# Pseudomonas aeruginosa Putative binding protein component of ABC maltose/mannitol transporter (mtlE)

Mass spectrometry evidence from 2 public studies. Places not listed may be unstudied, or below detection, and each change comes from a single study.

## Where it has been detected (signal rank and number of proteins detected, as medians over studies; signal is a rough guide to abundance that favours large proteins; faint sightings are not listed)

  pellicle biofilm | no. 540 of 1800 (1 study)
  cultured cells | no. 2400 of 4400 (1 study)

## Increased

  Pseudomonas aeruginosa UCBPP-PA14 cells in MOPS minimal medium | transition to carbon starvation (immediately after switch) vs 48 h nitrogen starvation | 1.6x (n=4)
  Pseudomonas aeruginosa UCBPP-PA14 cells in MOPS minimal medium | 24 h carbon starvation (after nitrogen starvation) vs 48 h nitrogen starvation | 2x (n=4)

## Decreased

  Pseudomonas aeruginosa UCBPP-PA14 cells in MOPS minimal medium | nutrient-replete growth vs 48 h nitrogen starvation | 3.2x (n=4)